# NCK associated protein 1 (NCKAP1), Bos taurus

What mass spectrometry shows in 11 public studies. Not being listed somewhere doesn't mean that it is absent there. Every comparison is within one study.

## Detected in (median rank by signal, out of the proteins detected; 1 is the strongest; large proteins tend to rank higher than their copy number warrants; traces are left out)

arcuate nucleus [no. 340 of 4300 (1 study)]
rumen epithelium [no. 680 of 3000 (1 study)]
granulosa cells [no. 800 of 4100 (1 study)]
8-12 cell embryo [no. 580 of 1600 (1 study)]
cerebral cortex [no. 510 of 1200 (1 study)]
kidney [no. 1100 of 5200 (1 study)]
embryo [no. 740 of 1700 (1 study)]
blastocyst [no. 1000 of 2000 (1 study)]
4-6 cell embryo [no. 970 of 1600 (1 study)]
anterior pituitary [no. 1800 of 3800 (1 study)]
MDBK cells [no. 2100 of 3100 (1 study)]
MDBK cells (Bos taurus with Caprine alphaherpesvirus 1) [no. 2100 of 3100 (1 study)]
testis [no. 2800 of 4400 (1 study)]

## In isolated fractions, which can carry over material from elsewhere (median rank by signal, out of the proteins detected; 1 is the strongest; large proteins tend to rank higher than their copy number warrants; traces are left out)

rod outer segments, membranes [no. 650 of 2900 (1 study)]